## Serum phospholipids in high-fat-fed C57BL/6 mice given deoxycholic acid in drinking water

Male C57BL/6 mice were kept on a high-fat diet for nine months with either plain water or water containing deoxycholic acid. This secondary bile acid was used to mimic bile reflux and can influence liver lipid metabolism. Serum phosphatidylinositols, phosphatidylethanolamines, phosphatidylglycerols and sphingoid-base phosphates were measured by targeted LC-MS/MS.

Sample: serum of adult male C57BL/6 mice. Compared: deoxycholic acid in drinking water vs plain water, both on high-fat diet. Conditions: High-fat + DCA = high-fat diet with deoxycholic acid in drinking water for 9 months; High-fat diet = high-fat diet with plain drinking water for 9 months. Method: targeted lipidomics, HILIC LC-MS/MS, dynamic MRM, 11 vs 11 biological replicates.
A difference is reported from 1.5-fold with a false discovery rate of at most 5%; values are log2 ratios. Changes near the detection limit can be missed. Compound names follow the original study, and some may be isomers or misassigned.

Of 89 compounds compared, 13 were higher and 4 lower in “High-fat + DCA” than in “High-fat diet”.

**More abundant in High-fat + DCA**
compound	log2 ratio	replicates agreeing
PE 32:2	+0.9	10/11
PE 32:1	+0.8	11/11
PE 40:7	+0.7	11/11
PE 34:3	+0.7	11/11
PE 34:2	+0.7	11/11
PI 38:5	+0.7	11/11
PE 38:6	+0.6	11/11
PE 36:3	+0.6	11/11
PI 36:3	+0.6	11/11
PE 36:5	+0.6	11/11
PE 40:6	+0.6	11/11
PI 32:3	+0.6	10/11
PI 34:3	+0.6	11/11

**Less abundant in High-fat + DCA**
molecule	log2 ratio	replicates agreeing
PG 20:4_16:1	-0.7	11/11
PE O-38:4	-0.7	11/11
PE P-38:3	-0.7	11/11
PG 20:4_16:0	-0.6	10/11

Diacyl PE species, including polyunsaturated PE 38:6, 40:6 and 40:7, are higher with the bile acid, along with several PI species. Arachidonate-containing PG and ether PE are lower. Many of these lipids move in the opposite direction under the high-fat diet, so the bile acid partly moderates the diet's effect on them.